Macaca fascicularis ERGIC1 – Endoplasmic reticulum-Golgi intermediate compartment protein

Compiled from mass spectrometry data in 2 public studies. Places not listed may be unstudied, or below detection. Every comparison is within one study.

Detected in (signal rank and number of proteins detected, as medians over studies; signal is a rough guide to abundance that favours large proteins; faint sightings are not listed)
• cerebral cortex — rank 1600 of 5300 (1 study)
• liver — rank 1600 of 4300 (1 study)
• spinal cord — rank 2700 of 5200 (1 study)